# Brassica oleracea A0A0D3B0R0, CN hydrolase domain-containing protein

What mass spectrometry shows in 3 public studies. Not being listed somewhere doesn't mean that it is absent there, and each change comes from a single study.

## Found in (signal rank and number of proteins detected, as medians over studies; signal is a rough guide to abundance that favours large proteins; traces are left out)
• fermented cabbage (microbial community with Brassica oleracea)  rank 440 of 1000 (1 study)
• leaf  rank 1200 of 5200 (1 study)

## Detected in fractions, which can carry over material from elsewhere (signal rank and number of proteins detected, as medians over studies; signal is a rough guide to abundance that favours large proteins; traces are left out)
• apoplast, extracellular vesicles  rank 240 of 890 (1 study)